GOT1L1 (Putative aspartate aminotransferase, cytoplasmic 2), Homo sapiens [Q8NHS2]

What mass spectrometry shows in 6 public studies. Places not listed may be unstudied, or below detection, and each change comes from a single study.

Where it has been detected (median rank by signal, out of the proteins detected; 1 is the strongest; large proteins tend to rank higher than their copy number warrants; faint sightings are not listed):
- SK-N-SH cells (Homo sapiens with West Nile virus) [#1300 of 3200 (1 study)]
- tumor interstitial fluid [#1400 of 2200 (1 study)]
- SK-N-SH cells [#2100 of 3300 (1 study)]
- sperm [#2700 of 5000 (3 studies, 1700 to 3900)]

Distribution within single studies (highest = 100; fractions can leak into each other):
- RPMI-7951 cells 100, A375 cells 57, SH-4 cells 40, SK-MEL-3 cells 35, down to SK-MEL-1 cells 16